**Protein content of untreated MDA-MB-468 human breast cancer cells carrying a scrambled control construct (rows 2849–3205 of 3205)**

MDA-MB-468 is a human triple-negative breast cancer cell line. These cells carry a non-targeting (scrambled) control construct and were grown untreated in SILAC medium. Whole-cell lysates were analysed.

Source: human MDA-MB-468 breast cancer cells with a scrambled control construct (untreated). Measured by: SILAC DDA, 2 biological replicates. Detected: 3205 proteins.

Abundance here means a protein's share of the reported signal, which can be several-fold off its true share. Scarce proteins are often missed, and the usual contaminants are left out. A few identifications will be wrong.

Ninein (NIN): 3.6 ppm; Transmembrane protein 126A (TMEM126A): 3.6 ppm; Bifunctional coenzyme A synthase (COASY): 3.6 ppm; 2-hydroxyacylsphingosine 1-beta-galactosyltransferase (UGT8): 3.6 ppm; Cell surface glycoprotein MUC18 (MCAM): 3.6 ppm, found in 1 of 2; Ufm1-specific protease 2 (UFSP2): 3.6 ppm; COMM domain-containing protein 2 (COMMD2): 3.6 ppm; Inner nuclear membrane protein Man1 (LEMD3): 3.6 ppm; ATPase MORC2 (MORC2): 3.6 ppm; Prostaglandin F2 receptor negative regulator (PTGFRN): 3.6 ppm, found in 1 of 2; Protein PML (PML): 3.6 ppm; Ubiquitin conjugation factor E4 B (UBE4B): 3.6 ppm; Bcl-2-like protein 13 (BCL2L13): 3.6 ppm, found in 1 of 2; Disintegrin and metalloproteinase domain-containing protein 9 (ADAM9): 3.5 ppm; Ras-related protein Rab-5B (RAB5B): 3.5 ppm, found in 1 of 2; RNA-binding motif, single-stranded-interacting protein 1 (RBMS1): 3.5 ppm, found in 1 of 2; Protein pelota homolog (PELO): 3.5 ppm; Oxysterol-binding protein-related protein 1 (OSBPL1A): 3.5 ppm, found in 1 of 2; tRNA (34-2'-O)-methyltransferase regulator WDR6 (WDR6): 3.5 ppm; Ribosome biogenesis protein NSA2 homolog (NSA2): 3.5 ppm, found in 1 of 2; Ubiquitin-conjugating enzyme E2 E1 (UBE2E1/UBE2E2): 3.5 ppm, found in 1 of 2.
Optineurin (OPTN): 3.5 ppm; V-type proton ATPase subunit d 1 (ATP6V0D1): 3.5 ppm, found in 1 of 2; Sorting nexin-8 (SNX8): 3.5 ppm, found in 1 of 2; PHD finger protein 6 (PHF6): 3.4 ppm; Large ribosomal subunit protein uL24m (MRPL24): 3.4 ppm, found in 1 of 2; Cingulin (CGN): 3.4 ppm; SRSF protein kinase 2 (SRPK2): 3.4 ppm; V-type proton ATPase 116 kDa subunit a 1 (ATP6V0A1): 3.4 ppm; RNA-binding protein 7 (RBM7): 3.4 ppm, found in 1 of 2; Uncharacterized protein C1orf122 (C1orf122): 3.4 ppm, found in 1 of 2; 5'-AMP-activated protein kinase subunit gamma-1 (PRKAG1): 3.4 ppm; E3 ubiquitin-protein ligase UBR5 (UBR5): 3.4 ppm; Dihydrofolate reductase (DHFR): 3.4 ppm; Vacuolar protein-sorting-associated protein 25 (VPS25): 3.4 ppm; Protein O-glucosyltransferase 1 (POGLUT1): 3.4 ppm; Large ribosomal subunit protein mL48 (MRPL48): 3.3 ppm; Peptidyl-prolyl cis-trans isomerase FKBP5 (FKBP5): 3.3 ppm, found in 1 of 2; THUMP domain-containing protein 1 (THUMPD1): 3.3 ppm, found in 1 of 2; ATP-dependent zinc metalloprotease YME1L1 (YME1L1): 3.3 ppm; Leucine-rich repeat-containing protein 1 (LRRC1): 3.3 ppm; Interleukin-18 (IL18): 3.3 ppm, found in 1 of 2.
V-type proton ATPase subunit F (ATP6V1F): 3.3 ppm; Caveolae-associated protein 1 (CAVIN1): 3.3 ppm, found in 1 of 2; Dipeptidyl peptidase 2 (DPP7): 3.3 ppm; Peroxisomal leader peptide-processing protease (TYSND1): 3.3 ppm; ATP-dependent RNA helicase DDX51 (DDX51): 3.3 ppm; Replication factor C subunit 4 (RFC4): 3.3 ppm, found in 1 of 2; RNA polymerase II-associated factor 1 homolog (PAF1): 3.2 ppm, found in 1 of 2; RNA polymerase II-associated protein 3 (RPAP3): 3.2 ppm, found in 1 of 2; Dual specificity mitogen-activated protein kinase kinase 3 (MAP2K3): 3.2 ppm; 2-iminobutanoate/2-iminopropanoate deaminase (RIDA): 3.2 ppm, found in 1 of 2; BPTF-associated chromatin complex component 1 (BACC1): 3.2 ppm, found in 1 of 2; General transcription factor 3C polypeptide 4 (GTF3C4): 3.2 ppm; Mitochondrial dicarboxylate carrier (SLC25A10): 3.2 ppm, found in 1 of 2; Integral membrane protein GPR180 (GPR180): 3.2 ppm; Transcriptional repressor p66-beta (GATAD2B): 3.2 ppm, found in 1 of 2; Oxaloacetate tautomerase FAHD2A, mitochondrial (FAHD2A): 3.2 ppm; TELO2-interacting protein 1 homolog (TTI1): 3.2 ppm; Ubiquitin-conjugating enzyme E2 T (UBE2T): 3.2 ppm, found in 1 of 2; Deubiquitinase OTUD6B (OTUD6B): 3.2 ppm; [F-actin]-monooxygenase MICAL1 (MICAL1): 3.2 ppm; COMM domain-containing protein 8 (COMMD8): 3.2 ppm, found in 1 of 2.
Aminoacylase-1 (ACY1): 3.1 ppm; Distal membrane-arm assembly complex protein 1 (DMAC1): 3.1 ppm, found in 1 of 2; Vacuolar protein sorting-associated protein 51 homolog (VPS51): 3.1 ppm; Regulation of nuclear pre-mRNA domain-containing protein 2 (RPRD2): 3.1 ppm; Small ribosomal subunit protein uS14m (MRPS14): 3.1 ppm, found in 1 of 2; Mitochondrial pyruvate carrier 1 (MPC1): 3.1 ppm, found in 1 of 2; Sorting nexin-18 (SNX18): 3.1 ppm; Serine/threonine-protein phosphatase 4 regulatory subunit 2 (PPP4R2): 3.1 ppm, found in 1 of 2; Ribosomal biogenesis protein LAS1L (LAS1L): 3.1 ppm, found in 1 of 2; Torsin-1A-interacting protein 2 (TOR1AIP2): 3.1 ppm; Mitochondrial import receptor subunit TOM20 homolog (TOMM20): 3.1 ppm; Integrator complex subunit 11 (INTS11): 3.1 ppm; YTH domain-containing protein 1 (YTHDC1): 3 ppm; Programmed cell death protein 4 (PDCD4): 3 ppm, found in 1 of 2; Pre-mRNA-splicing factor RBM22 (RBM22): 3 ppm, found in 1 of 2; Importin-8 (IPO8): 3 ppm, found in 1 of 2; Nucleoredoxin (NXN): 3 ppm; CCR4-NOT transcription complex subunit 11 (CNOT11): 3 ppm; Threonine--tRNA ligase, mitochondrial (TARS2): 3 ppm; Protein argonaute-2 (AGO2/AGO3): 2.9 ppm; Ensconsin (MAP7): 2.9 ppm.
LIM domain and actin-binding protein 1 (LIMA1): 2.9 ppm; Synaptojanin-2-binding protein (SYNJ2BP): 2.9 ppm, found in 1 of 2; COMM domain-containing protein 3 (COMMD3): 2.9 ppm, found in 1 of 2; Probable arginine--tRNA ligase, mitochondrial (RARS2): 2.9 ppm; Lipid droplet-regulating VLDL assembly factor AUP1 (AUP1): 2.9 ppm, found in 1 of 2; Serine/threonine-protein phosphatase 4 regulatory subunit 3A (PPP4R3A): 2.9 ppm; Pre-mRNA-splicing factor ISY1 homolog (ISY1): 2.8 ppm, found in 1 of 2; Transcription and mRNA export factor ENY2 (ENY2): 2.8 ppm, found in 1 of 2; GA-binding protein alpha chain (GABPA): 2.8 ppm, found in 1 of 2; GDP-fucose protein O-fucosyltransferase 1 (POFUT1): 2.8 ppm, found in 1 of 2; Dual specificity protein phosphatase 12 (DUSP12): 2.8 ppm; Rhophilin-2 (RHPN2): 2.8 ppm, found in 1 of 2; Cilia- and flagella-associated protein 20 (CFAP20): 2.8 ppm, found in 1 of 2; Mannose-6-phosphate isomerase (MPI): 2.8 ppm, found in 1 of 2; Telomere-associated protein RIF1 (RIF1): 2.7 ppm; NAD(P) transhydrogenase, mitochondrial (NNT): 2.7 ppm, found in 1 of 2; TBC1 domain family member 15 (TBC1D15): 2.7 ppm, found in 1 of 2; Dehydrogenase/reductase SDR family member 7B (DHRS7B): 2.7 ppm; Target of Myb1 membrane trafficking protein (TOM1): 2.7 ppm, found in 1 of 2; Tumor necrosis factor alpha-induced protein 2 (TNFAIP2): 2.7 ppm; MAPK regulated corepressor interacting protein 2 (MCRIP2): 2.7 ppm.
General transcription factor 3C polypeptide 3 (GTF3C3): 2.7 ppm; REST corepressor 1 (RCOR1): 2.7 ppm; HAUS augmin-like complex subunit 8 (HAUS8): 2.7 ppm, found in 1 of 2; Small subunit processome component 20 homolog (UTP20): 2.7 ppm; Phosphatidylinositol 3,4,5-trisphosphate 5-phosphatase 2 (INPPL1): 2.6 ppm, found in 1 of 2; 28S rRNA (cytosine-C(5))-methyltransferase (NSUN5): 2.6 ppm, found in 1 of 2; AMP deaminase 2 (AMPD2): 2.6 ppm, found in 1 of 2; ADP-ribosylation factor-like protein 2 (ARL2): 2.6 ppm, found in 1 of 2; F-box only protein 22 (FBXO22): 2.6 ppm, found in 1 of 2; Histone-lysine N-methyltransferase EHMT2 (EHMT2): 2.6 ppm; Nucleoporin p58/p45 (NUP58): 2.6 ppm, found in 1 of 2; Serine/threonine-protein phosphatase 2A 56 kDa regulatory subunit delta isoform (PPP2R5D): 2.6 ppm, found in 1 of 2; N-alpha-acetyltransferase 35, NatC auxiliary subunit (NAA35): 2.6 ppm; Ubiquitin-associated domain-containing protein 2 (UBAC2): 2.6 ppm, found in 1 of 2; DNA dC->dU-editing enzyme APOBEC-3C (APOBEC3C): 2.6 ppm; KN motif and ankyrin repeat domain-containing protein 2 (KANK2): 2.6 ppm; Protein FAM241B (FAM241B): 2.6 ppm, found in 1 of 2; Bifunctional epoxide hydrolase 2 (EPHX2): 2.6 ppm; Protein kinase C delta type (PRKCD): 2.6 ppm; Charged multivesicular body protein 4a (CHMP4A): 2.5 ppm, found in 1 of 2; Immunity-related GTPase family Q protein (IRGQ): 2.5 ppm, found in 1 of 2.
Transforming acidic coiled-coil-containing protein 2 (TACC2): 2.5 ppm, found in 1 of 2; Regulatory-associated protein of mTOR (RPTOR): 2.5 ppm; Vimentin (VIM): 2.5 ppm, found in 1 of 2; Mannose-1-phosphate guanylyltransferase catalytic subunit beta (GMPPB): 2.5 ppm; Oxaloacetate tautomerase FAHD1, mitochondrial (FAHD1): 2.5 ppm, found in 1 of 2; Pre-mRNA-splicing factor SYF2 (SYF2): 2.5 ppm, found in 1 of 2; Focal adhesion kinase 1 (PTK2): 2.5 ppm, found in 1 of 2; Ras-related protein Rab-6B (RAB6B): 2.5 ppm, found in 1 of 2; Epithelial discoidin domain-containing receptor 1 (DDR1): 2.5 ppm, found in 1 of 2; Ribosome biogenesis protein NOP53 (NOP53): 2.5 ppm, found in 1 of 2; Fibrous sheath-interacting protein 2 (FSIP2): 2.5 ppm; Leucine-rich repeat and WD repeat-containing protein 1 (LRWD1): 2.5 ppm; F-box/LRR-repeat protein 18 (FBXL18): 2.5 ppm; Dehydrogenase/reductase SDR family member 7 (DHRS7): 2.5 ppm; Mitochondrial import inner membrane translocase subunit Tim10 B (TIMM10B): 2.4 ppm; Autophagy protein 5 (ATG5): 2.4 ppm, found in 1 of 2; SWI/SNF-related matrix-associated actin-dependent regulator of chromatin subfamily D member 2 (SMARCD2/SMARCD3/SMARCD1): 2.4 ppm, found in 1 of 2; Trimeric intracellular cation channel type B (TMEM38B): 2.4 ppm; DNA polymerase alpha subunit B (POLA2): 2.4 ppm, found in 1 of 2; Pituitary tumor-transforming gene 1 protein-interacting protein (PTTG1IP): 2.4 ppm, found in 1 of 2; Ubiquitin-protein ligase E3A (UBE3A): 2.4 ppm.
Sperm-associated antigen 7 (SPAG7): 2.4 ppm; Golgi phosphoprotein 3-like (GOLPH3L): 2.4 ppm, found in 1 of 2; N-terminal Xaa-Pro-Lys N-methyltransferase 1 (NTMT1): 2.4 ppm; Dihydropteridine reductase (QDPR): 2.4 ppm, found in 1 of 2; Protein Hikeshi (HIKESHI): 2.4 ppm, found in 1 of 2; Mitochondrial carnitine/acylcarnitine carrier protein (SLC25A20): 2.4 ppm, found in 1 of 2; 5-taurinomethyluridine-[tRNA] synthase subunit GTPB3, mitochondrial (GTPBP3): 2.3 ppm; RING-box protein 2 (RNF7): 2.3 ppm, found in 1 of 2; Tapasin (TAPBP): 2.3 ppm; FAS-associated factor 1 (FAF1): 2.3 ppm; Neuroguidin (NGDN): 2.3 ppm, found in 1 of 2; All trans-polyprenyl-diphosphate synthase PDSS2 (PDSS2): 2.3 ppm; Cytoskeleton-associated protein 2 (CKAP2): 2.3 ppm; Mitochondrial import receptor subunit TOM7 homolog (TOMM7): 2.3 ppm; tRNA (guanine(10)-N(2))-methyltransferase TRMT11 (TRMT11): 2.3 ppm, found in 1 of 2; Bcl2-associated agonist of cell death (BAD): 2.3 ppm, found in 1 of 2; 5'-deoxynucleotidase HDDC2 (HDDC2): 2.3 ppm, found in 1 of 2; Translation initiation factor eIF2 assembly protein (CDC123): 2.3 ppm; tRNA (guanine(37)-N(1))-methyltransferase (TRMT5): 2.3 ppm; DDB1- and CUL4-associated factor 1 (DCAF1): 2.3 ppm, found in 1 of 2; Nuclear valosin-containing protein-like (NVL): 2.3 ppm.
Solute carrier family 12 member 6 (SLC12A6/SLC12A4): 2.2 ppm, found in 1 of 2; Ribonuclease H2 subunit B (RNASEH2B): 2.2 ppm, found in 1 of 2; Major vault protein (MVP): 2.2 ppm; COMM domain-containing protein 6 (COMMD6): 2.2 ppm, found in 1 of 2; Dual specificity protein kinase TTK (TTK): 2.2 ppm, found in 1 of 2; Negative elongation factor A (NELFA): 2.2 ppm, found in 1 of 2; RNA binding protein fox-1 homolog 2 (RBFOX2): 2.2 ppm, found in 1 of 2; Endoplasmic reticulum mannosyl-oligosaccharide 1,2-alpha-mannosidase (MAN1B1): 2.2 ppm, found in 1 of 2; Serine/threonine-protein kinase PAK 1 (PAK1): 2.2 ppm, found in 1 of 2; tRNA (adenine(58)-N(1))-methyltransferase non-catalytic subunit TRM6 (TRMT6): 2.2 ppm, found in 1 of 2; Dystroglycan 1 (DAG1): 2.2 ppm; tRNA (guanine-N(7)-)-methyltransferase (METTL1): 2.2 ppm, found in 1 of 2; Aurora kinase A (AURKA): 2.2 ppm, found in 1 of 2; Rab-like protein 6 (RABL6): 2.2 ppm; LIM and calponin homology domains-containing protein 1 (LIMCH1): 2.2 ppm; U3 small nucleolar RNA-associated protein 6 homolog (UTP6): 2.2 ppm, found in 1 of 2; SH2/SH3 adapter protein NCK1 (NCK1): 2.2 ppm, found in 1 of 2; Ribonucleases P/MRP protein subunit POP1 (POP1): 2.2 ppm, found in 1 of 2; Prenylated Rab acceptor protein 1 (RABAC1): 2.1 ppm, found in 1 of 2; PRKC apoptosis WT1 regulator protein (PAWR): 2.1 ppm, found in 1 of 2; p53 and DNA damage-regulated protein 1 (PDRG1): 2.1 ppm, found in 1 of 2.
Thioredoxin domain-containing protein 9 (TXNDC9): 2.1 ppm, found in 1 of 2; Endophilin-B2 (SH3GLB2): 2.1 ppm, found in 1 of 2; Double-strand break repair protein MRE11 (MRE11): 2.1 ppm, found in 1 of 2; Alpha-1,2-mannosyltransferase ALG9 (ALG9): 2.1 ppm, found in 1 of 2; Vacuolar fusion protein CCZ1 homolog (CCZ1/CCZ1B): 2.1 ppm, found in 1 of 2; DnaJ homolog subfamily C member 17 (DNAJC17): 2.1 ppm, found in 1 of 2; Four and a half LIM domains protein 2 (FHL2): 2.1 ppm, found in 1 of 2; Arf-GAP with Rho-GAP domain, ANK repeat and PH domain-containing protein 1 (ARAP1): 2.1 ppm; WASH complex subunit 5 (WASHC5): 2.1 ppm; Polypeptide N-acetylgalactosaminyltransferase 3 (GALNT3): 2.1 ppm, found in 1 of 2; Probable thioesterase PNKD (PNKD): 2.1 ppm, found in 1 of 2; Guanylate-binding protein 1 (GBP1): 2.1 ppm; RNA-binding protein 27 (RBM27): 2 ppm; E3 ubiquitin-protein ligase DTX3L (DTX3L): 2 ppm, found in 1 of 2; Thioredoxin reductase-like selenoprotein T (SELENOT): 2 ppm, found in 1 of 2; Serine/arginine-rich splicing factor 4 (SRSF4): 2 ppm, found in 1 of 2; COP9 signalosome complex subunit 9 (COPS9): 2 ppm, found in 1 of 2; Calcineurin B homologous protein 1 (CHP1): 2 ppm, found in 1 of 2; Protein zyg-11 homolog B (ZYG11B): 2 ppm; Superkiller complex protein 3 (SKIC3): 2 ppm, found in 1 of 2; E3 ubiquitin-protein ligase CBL (CBL): 2 ppm, found in 1 of 2.
40-kDa huntingtin-associated protein (F8A1): 2 ppm; Lipolysis-stimulated lipoprotein receptor (LSR): 2 ppm; Zinc finger transcription factor Trps1 (TRPS1): 1.9 ppm, found in 1 of 2; CUB domain-containing protein 1 (CDCP1): 1.9 ppm; Breast cancer anti-estrogen resistance protein 1 (BCAR1): 1.9 ppm, found in 1 of 2; Probable ATP-dependent RNA helicase DDX47 (DDX47): 1.9 ppm, found in 1 of 2; Mitogen-activated protein kinase kinase kinase 20 (MAP3K20): 1.9 ppm, found in 1 of 2; Exocyst complex component 6B (EXOC6B): 1.9 ppm; THO complex subunit 1 (THOC1): 1.9 ppm, found in 1 of 2; GRIP1-associated protein 1 (GRIPAP1): 1.9 ppm, found in 1 of 2; Ubiquitin-associated protein 2 (UBAP2): 1.9 ppm, found in 1 of 2; Membrane-bound acylglycerophosphatidylinositol O-acyltransferase MBOAT7 (MBOAT7): 1.9 ppm, found in 1 of 2; Ras-related protein Rab-12 (RAB12): 1.9 ppm; Suppressor of SWI4 1 homolog (PPAN): 1.8 ppm, found in 1 of 2; ATP-dependent RNA helicase DHX29 (DHX29): 1.8 ppm, found in 1 of 2; Gem-associated protein 2 (GEMIN2): 1.8 ppm, found in 1 of 2; FAD-dependent oxidoreductase domain-containing protein 1 (FOXRED1): 1.8 ppm, found in 1 of 2; Laminin subunit alpha-5 (LAMA5): 1.8 ppm, found in 1 of 2; Zinc finger protein ubi-d4 (DPF2): 1.8 ppm, found in 1 of 2; Zinc finger C3HC-type protein 1 (ZC3HC1): 1.8 ppm, found in 1 of 2; Small ribosomal subunit protein uS15m (MRPS15): 1.8 ppm, found in 1 of 2.
RNA 3'-terminal phosphate cyclase-like protein (RCL1): 1.8 ppm, found in 1 of 2; Peptidyl-prolyl cis-trans isomerase FKBP9 (FKBP9): 1.8 ppm, found in 1 of 2; Membrane-associated progesterone receptor component 2 (PGRMC2): 1.8 ppm, found in 1 of 2; SURP and G-patch domain-containing protein 2 (SUGP2): 1.8 ppm, found in 1 of 2; Metal transporter CNNM3 (CNNM3): 1.8 ppm; Dimethyladenosine transferase 2, mitochondrial (TFB2M): 1.8 ppm, found in 1 of 2; TBC1 domain family member 5 (TBC1D5): 1.8 ppm; Actin-histidine N-methyltransferase (SETD3): 1.8 ppm, found in 1 of 2; SWI/SNF-related matrix-associated actin-dependent regulator of chromatin subfamily A containing DEAD/H box 1 (SMARCAD1): 1.8 ppm, found in 1 of 2; Protein C10 (C12orf57): 1.8 ppm, found in 1 of 2; L-xylulose reductase (DCXR): 1.8 ppm; Podocalyxin (PODXL): 1.8 ppm; ER membrane protein complex subunit 10 (EMC10): 1.7 ppm, found in 1 of 2; DNA-directed RNA polymerase II subunit RPB4 (POLR2D): 1.7 ppm, found in 1 of 2; Choline/ethanolaminephosphotransferase 1 (CEPT1): 1.7 ppm; Transcription initiation factor IIE subunit beta (GTF2E2): 1.7 ppm; Diphthine methyl ester synthase (DPH5): 1.7 ppm, found in 1 of 2; Peptidyl-prolyl cis-trans isomerase E (PPIE): 1.7 ppm, found in 1 of 2; mRNA-decapping enzyme 1A (DCP1A): 1.7 ppm, found in 1 of 2; G patch domain-containing protein 4 (GPATCH4): 1.7 ppm, found in 1 of 2; Electrogenic aspartate/glutamate antiporter SLC25A12, mitochondrial (SLC25A12): 1.7 ppm, found in 1 of 2.
ARF GTPase-activating protein GIT2 (GIT2): 1.7 ppm, found in 1 of 2; Biogenesis of lysosome-related organelles complex 1 subunit 2 (BLOC1S2): 1.7 ppm, found in 1 of 2; Negative elongation factor E (NELFE): 1.7 ppm, found in 1 of 2; Diacylglycerol lipase-beta (DAGLB): 1.6 ppm, found in 1 of 2; Serine dehydratase-like (SDSL): 1.6 ppm, found in 1 of 2; Regulator of nonsense transcripts 3B (UPF3B): 1.6 ppm; Protein canopy homolog 3 (CNPY3): 1.6 ppm, found in 1 of 2; Splicing factor C9orf78 (C9orf78): 1.6 ppm, found in 1 of 2; Angio-associated migratory cell protein (AAMP): 1.6 ppm, found in 1 of 2; Receptor-interacting serine/threonine-protein kinase 1 (RIPK1): 1.6 ppm, found in 1 of 2; SLIT-ROBO Rho GTPase-activating protein 2 (SRGAP2/SRGAP1/SRGAP2C/…): 1.6 ppm, found in 1 of 2; Telomere length regulation protein TEL2 homolog (TELO2): 1.6 ppm, found in 1 of 2; Phosphatidylinositol 3-kinase catalytic subunit type 3 (PIK3C3): 1.6 ppm, found in 1 of 2; Cell division cycle protein 20 homolog (CDC20): 1.5 ppm, found in 1 of 2; Ninjurin-1 (NINJ1): 1.5 ppm; Integrator complex subunit 14 (INTS14): 1.5 ppm; Protoporphyrinogen oxidase (PPOX): 1.5 ppm, found in 1 of 2; Syntaxin-5 (STX5): 1.5 ppm, found in 1 of 2; Kinesin light chain 3 (KLC3): 1.5 ppm, found in 1 of 2; Ribosome quality control complex subunit NEMF (NEMF): 1.5 ppm, found in 1 of 2; Ubiquitin-like modifier-activating enzyme 7 (UBA7): 1.5 ppm.
Protein YIPF4 (YIPF4): 1.5 ppm, found in 1 of 2; Tetratricopeptide repeat protein 38 (TTC38): 1.4 ppm, found in 1 of 2; ATP-dependent RNA helicase DHX30 (DHX30): 1.4 ppm, found in 1 of 2; Calcium-transporting ATPase type 2C member 1 (ATP2C1): 1.4 ppm; Paralemmin-3 (PALM3): 1.4 ppm, found in 1 of 2; Serine/threonine-protein kinase VRK1 (VRK1): 1.4 ppm, found in 1 of 2; Kinesin-like protein KIF2A (KIF2A): 1.4 ppm, found in 1 of 2; Zinc transporter ZIP11 (SLC39A11): 1.4 ppm, found in 1 of 2; Sorting nexin-27 (SNX27): 1.4 ppm, found in 1 of 2; Leucine--tRNA ligase, mitochondrial (LARS2): 1.4 ppm, found in 1 of 2; Targeting protein for Xklp2 (TPX2): 1.4 ppm, found in 1 of 2; F-box only protein 7 (FBXO7): 1.4 ppm; Ribonuclease P protein subunit p40 (RPP40): 1.3 ppm, found in 1 of 2; Protein PALS1 (PALS1): 1.3 ppm, found in 1 of 2; Exocyst complex component 8 (EXOC8): 1.3 ppm, found in 1 of 2; FH1/FH2 domain-containing protein 1 (FHOD1): 1.3 ppm, found in 1 of 2; Mannose-1-phosphate guanylyltransferase regulatory subunit alpha (GMPPA): 1.3 ppm, found in 1 of 2; DNA polymerase epsilon subunit 3 (POLE3): 1.3 ppm, found in 1 of 2; Pre-mRNA-splicing regulator WTAP (WTAP): 1.3 ppm, found in 1 of 2; Calmodulin-regulated spectrin-associated protein 3 (CAMSAP3): 1.3 ppm, found in 1 of 2; SRSF protein kinase 1 (SRPK1): 1.3 ppm, found in 1 of 2.
SAC3 domain-containing protein 1 (SAC3D1): 1.3 ppm, found in 1 of 2; Cyclin-dependent kinase 7 (CDK7): 1.2 ppm, found in 1 of 2; Coiled-coil domain-containing protein 6 (CCDC6): 1.2 ppm, found in 1 of 2; YLP motif-containing protein 1 (YLPM1): 1.2 ppm; Phosducin-like protein 3 (PDCL3): 1.2 ppm, found in 1 of 2; Intersectin-2 (ITSN2): 1.2 ppm, found in 1 of 2; TNF receptor-associated factor 2 (TRAF2): 1.2 ppm; Metalloreductase STEAP4 (STEAP4): 1.2 ppm, found in 1 of 2; Protein ECT2 (ECT2): 1.2 ppm, found in 1 of 2; Integrator complex subunit 2 (INTS2): 1.2 ppm; Lipid scramblase CLPTM1L (CLPTM1L): 1.2 ppm, found in 1 of 2; CTTNBP2 N-terminal-like protein (CTTNBP2NL): 1.2 ppm, found in 1 of 2; Protein MON2 homolog (MON2): 1.1 ppm, found in 1 of 2; Mediator of RNA polymerase II transcription subunit 25 (MED25/PTOV1): 1.1 ppm; Mitogen-activated protein kinase 14 (MAPK14): 1.1 ppm, found in 1 of 2; NAD-dependent protein deacetylase sirtuin-1 (SIRT1): 1.1 ppm, found in 1 of 2; ER membrane protein complex subunit 8 (EMC8): 1.1 ppm, found in 1 of 2; Rac GTPase-activating protein 1 (RACGAP1): 1.1 ppm, found in 1 of 2; m-AAA protease-interacting protein 1, mitochondrial (MAIP1): 1.1 ppm, found in 1 of 2; Mini-chromosome maintenance complex-binding protein (MCMBP): 1.1 ppm, found in 1 of 2; Probable ATP-dependent RNA helicase DDX49 (DDX49): 1.1 ppm.
Brefeldin A-inhibited guanine nucleotide-exchange protein 2 (ARFGEF2): 1 ppm, found in 1 of 2; Mitogen-activated protein kinase kinase kinase 7 (MAP3K7): 1 ppm, found in 1 of 2; Caspase-6 (CASP6): 1 ppm, found in 1 of 2; E3 ubiquitin-protein ligase NEDD4 (NEDD4): 1 ppm, found in 1 of 2; CCR4-NOT transcription complex subunit 2 (CNOT2): 0.97 ppm, found in 1 of 2; PH-interacting protein (PHIP): 0.97 ppm, found in 1 of 2; Lanosterol 14-alpha demethylase (CYP51A1): 0.96 ppm, found in 1 of 2; Amine oxidase [flavin-containing] A (MAOA): 0.93 ppm, found in 1 of 2; Origin recognition complex subunit 3 (ORC3): 0.92 ppm; Inhibitor of growth protein 4 (ING4): 0.92 ppm, found in 1 of 2; DNA primase small subunit (PRIM1): 0.91 ppm, found in 1 of 2; Dedicator of cytokinesis protein 9 (DOCK9): 0.91 ppm; SEC14-like protein 1 (SEC14L1): 0.9 ppm; RILP-like protein 1 (RILPL1): 0.89 ppm; Integrator complex subunit 9 (INTS9): 0.88 ppm, found in 1 of 2; Speckle targeted PIP5K1A-regulated poly(A) polymerase (TUT1): 0.88 ppm, found in 1 of 2; DNA-3-methyladenine glycosylase (MPG): 0.86 ppm, found in 1 of 2; CLIP-associating protein 1 (CLASP1): 0.82 ppm, found in 1 of 2; Centrosomal protein 43 (CEP43): 0.82 ppm, found in 1 of 2; Nucleolar pre-ribosomal-associated protein 1 (URB1): 0.81 ppm, found in 1 of 2; Transcription factor ETV6 (ETV6): 0.79 ppm, found in 1 of 2.
Splicing regulatory glutamine/lysine-rich protein 1 (SREK1): 0.77 ppm, found in 1 of 2; Poly(A) polymerase alpha (PAPOLA): 0.76 ppm, found in 1 of 2; SCY1-like protein 2 (SCYL2): 0.74 ppm, found in 1 of 2; Cell cycle control protein 50A (TMEM30A): 0.72 ppm, found in 1 of 2; 3'-5' RNA helicase YTHDC2 (YTHDC2): 0.72 ppm, found in 1 of 2; Death-inducer obliterator 1 (DIDO1): 0.7 ppm, found in 1 of 2; Glutathione hydrolase 7 (GGT7): 0.7 ppm, found in 1 of 2; E3 ubiquitin-protein ligase MYCBP2 (MYCBP2): 0.67 ppm, found in 1 of 2; Catechol O-methyltransferase domain-containing protein 1 (COMTD1): 0.65 ppm, found in 1 of 2; Protein ecdysoneless homolog (ECD): 0.64 ppm, found in 1 of 2; Exocyst complex component 7 (EXOC7): 0.62 ppm, found in 1 of 2; Cohesin subunit SA-1 (STAG1): 0.62 ppm, found in 1 of 2; Glutamate--cysteine ligase catalytic subunit (GCLC): 0.58 ppm, found in 1 of 2; Mitochondrial fission factor (MFF): 0.57 ppm; ER lumen protein-retaining receptor 1 (KDELR1): 0.55 ppm, found in 1 of 2; Protein AHNAK2 (AHNAK2): 0.52 ppm, found in 1 of 2; GPI-anchor transamidase component PIGU (PIGU): 0.51 ppm, found in 1 of 2; Alpha-parvin (PARVA): 0.49 ppm, found in 1 of 2; DENN domain-containing protein 4C (DENND4C): 0.43 ppm, found in 1 of 2; Sickle tail protein homolog (KIAA1217): 0.43 ppm, found in 1 of 2; MAP7 domain-containing protein 1 (MAP7D1): 0.26 ppm, found in 1 of 2.